## Phenylalanyl-tRNA synthetase subunit alpha (FARSA), Chlorocebus sabaeus

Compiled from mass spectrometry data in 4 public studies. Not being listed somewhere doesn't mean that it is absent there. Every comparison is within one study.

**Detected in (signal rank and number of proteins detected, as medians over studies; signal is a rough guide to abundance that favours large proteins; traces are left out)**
- COS-7 cells	rank 1500 of 7900 (1 study)
- Vero E6 cells (Chlorocebus sabaeus with Severe acute respiratory syndrome coronavirus 2)	rank 1600 of 4400 (3 studies, 840 to 2000)
- Vero E6 cells	rank 1800 of 5100 (2 studies, 1400 to 2300)